Serine/threonine kinase 38 like (STK38L), Sus scrofa

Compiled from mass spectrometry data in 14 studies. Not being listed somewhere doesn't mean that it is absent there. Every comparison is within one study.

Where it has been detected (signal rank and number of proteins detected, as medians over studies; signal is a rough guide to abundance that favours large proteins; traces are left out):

- heart | no. 850 of 2400 (1 study)
- right atrium | no. 1300 of 5200 (1 study)
- left ventricle | no. 1400 of 5000 (1 study)
- right ventricle | no. 1500 of 5000 (1 study)
- left atrium | no. 1500 of 5200 (1 study)
- proximal colon | no. 1400 of 3500 (1 study)
- jejunum | no. 1800 of 3500 (1 study)
- caudate nucleus | no. 2500 of 5100 (1 study)
- cerebral cortex | no. 2500 of 4600 (1 study)
- anterior pituitary cells | no. 3300 of 6400 (1 study)
- heart left ventricle | no. 2500 of 3500 (1 study)
- lung | no. 3600 of 6100 (1 study)
- longissimus dorsi muscle | no. 3300 of 5100 (1 study)
- pancreas | no. 3900 of 6500 (2 studies, 3900 to 4000)
- endometrium | no. 3500 of 5100 (1 study)
- pancreatic ductal organoids | no. 4600 of 8300 (1 study)
- pituitary gland | no. 4100 of 6400 (1 study)

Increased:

- backfat of Ningxiang barrow pigs; 360 days vs 60 days of age: 1.4x (n=3)